# Polar metabolites in suspended particles at the deep chlorophyll maximum versus the surface in the North Pacific Subtropical Gyre

Seawater from the surface and from the deep chlorophyll maximum was filtered onto 0.2 µm filters at stations along a transect crossing a cyclonic and an anticyclonic eddy north of Hawaii. The particles caught are mostly microbial plankton, so the metabolites reflect their cell contents. The deep chlorophyll maximum is the layer near the base of the sunlit zone where chlorophyll-rich phytoplankton concentrate. Polar metabolites were extracted and measured by targeted HILIC mass spectrometry in negative ion mode.

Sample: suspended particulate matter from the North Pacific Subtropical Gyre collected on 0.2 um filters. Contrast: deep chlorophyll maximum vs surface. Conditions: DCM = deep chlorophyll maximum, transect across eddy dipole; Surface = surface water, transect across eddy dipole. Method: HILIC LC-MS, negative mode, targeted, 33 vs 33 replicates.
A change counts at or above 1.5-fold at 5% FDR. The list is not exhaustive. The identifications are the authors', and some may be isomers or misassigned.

Of 7 compounds compared, 3 were higher and none lower in “DCM” than in “Surface”.

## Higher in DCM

| Molecule | Fold | q |
| --- | --- | --- |
| 3-Sulfopropanediol | 4× | 1e-13 |
| Isethionic acid | 1.8× | 1e-06 |
| Taurine | 1.7× | 0.002 |

All three compounds that rise at the deep chlorophyll maximum are sulfonates: dihydroxypropanesulfonate, isethionate and taurine. Dihydroxypropanesulfonate is made in quantity by diatoms and other eukaryotic phytoplankton. Concentrations are per litre of seawater, so they reflect both how much particulate material there is and what it is made of.